Slc10a2 (Ileal sodium/bile acid cotransporter), Mus musculus

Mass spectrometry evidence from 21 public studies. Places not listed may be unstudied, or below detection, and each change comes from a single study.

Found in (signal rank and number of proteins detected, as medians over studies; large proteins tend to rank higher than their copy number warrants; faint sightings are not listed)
- kidney | rank 1600 of 5900 (9 studies, middle half 1400 to 2400)
- urine | rank 1100 of 2000 (1 study)
- ileum | rank 2300 of 6100 (1 study)
- intestinal epithelial cells | rank 2500 of 7300 (1 study)
- small intestine epithelium | rank 2000 of 4200 (2 studies, 890 to 3100)
- kidney tubules | rank 2900 of 6100 (2 studies, 2300 to 3400)
- small intestine | rank 3100 of 5200 (1 study)
- hepatocytes | rank 3900 of 7100 (2 studies, 3600 to 4100)

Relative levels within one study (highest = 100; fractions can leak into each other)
- kidney 100, liver 7, brain 2
- kidney 100, liver 15, brain 14
- kidney 100, small intestine 78

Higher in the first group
- EpCAM+ colonic epithelial cells sorted from distal colon of C57BL/6 mice; wild-type C. rodentium-attached cells (6 dpi) vs uninfected: 4.7× (n=3)
- EpCAM+ colonic epithelial cells sorted from distal colon of C57BL/6 mice; CRM12 C. rodentium-attached cells (6 dpi) vs uninfected: 5× (n=3)
- EpCAM+ colonic epithelial cells sorted from distal colon of C57BL/6 mice; C. rodentium-attached vs non-attached cells, wild-type infection at 6 dpi: 3.8× (n=3)
- EpCAM+ colonic epithelial cells sorted from distal colon of C57BL/6 mice; C. rodentium-attached vs non-attached cells, CRM12 infection at 6 dpi: 3.4× (n=3)
- primary hepatocytes isolated from mouse liver, cultured; Lrrc58 siRNA B vs scramble siRNA: 1.4× (n=5)
- kidney of C57BL/6J mice; 4 weeks vs 1 week of age: 4.8× (n=10)
- liver of male C57BL/6 mice; CCl4 vs olive oil control: 1.5× (n=3)

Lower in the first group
- kidney of male mice; ischemia-reperfusion injury vs sham, both on control diet: 1.5× (n=3)
- kidney of male mice; ischemia-reperfusion injury vs sham, both on methionine-deprived diet: 1.9× (n=3)

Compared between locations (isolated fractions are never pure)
- Mus musculus; kidney vs brain: 40× higher (n=2)
- Mus musculus; kidney vs brain: 7.3× higher (n=2)
- Mus musculus; epithelial cell-enriched fraction vs whole jejunum tissue: 2.7× higher (n=9)